# Sus scrofa PMM2 (Phosphomannomutase)

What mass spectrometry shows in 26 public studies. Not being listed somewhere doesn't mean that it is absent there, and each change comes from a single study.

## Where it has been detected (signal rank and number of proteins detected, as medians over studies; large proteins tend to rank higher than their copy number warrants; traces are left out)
pancreas: no. 720 of 6500 (2 studies, 350 to 1100)
endometrium: no. 660 of 5100 (1 study)
liver: no. 710 of 5600 (1 study)
cecum: no. 660 of 3500 (1 study)
proximal colon: no. 800 of 3500 (1 study)
stomach pylorus: no. 760 of 3000 (1 study)
lung: no. 1200 of 4600 (1 study)
duodenum: no. 1000 of 3500 (1 study)
jejunum (Sus scrofa domesticus with Porcine epidemic diarrhea virus): no. 710 of 1300 (1 study)
peripheral blood mononuclear cells: no. 1100 of 2800 (1 study)
stomach fundus: no. 1000 of 2400 (1 study)
pancreatic ductal organoids: no. 1900 of 8300 (1 study)
jejunum: no. 770 of 1300 (1 study)
oocytes: no. 900 of 1700 (1 study)
skeletal muscle: no. 1200 of 3000 (1 study)
ileum: no. 1300 of 3300 (1 study)
sperm: no. 970 of 1700 (1 study)
lung lower lobe: no. 1400 of 3200 (1 study)
IPEC-J2 cells: no. 1200 of 2000 (1 study)
vocal fold: no. 1100 of 1600 (1 study)
sperm: no. 1200 of 1800 (1 study)
kidney: no. 1600 of 3300 (1 study)
lung upper lobe: no. 1600 of 2900 (1 study)
jejunum: no. 1700 of 3500 (1 study)
lung: no. 2000 of 4200 (2 studies, 1500 to 2500)
pituitary gland: no. 2500 of 6400 (1 study)
heart left ventricle: no. 2100 of 3500 (1 study)
distal colon: no. 2100 of 3200 (1 study)
granulosa cells: no. 2500 of 4300 (1 study)
anterior pituitary cells: no. 3800 of 6400 (1 study)

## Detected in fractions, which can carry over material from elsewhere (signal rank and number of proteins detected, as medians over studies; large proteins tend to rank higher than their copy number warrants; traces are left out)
kidney, cytosol: no. 360 of 1600 (1 study)
seminal plasma, extracellular vesicles: no. 480 of 1700 (2 studies, 440 to 510)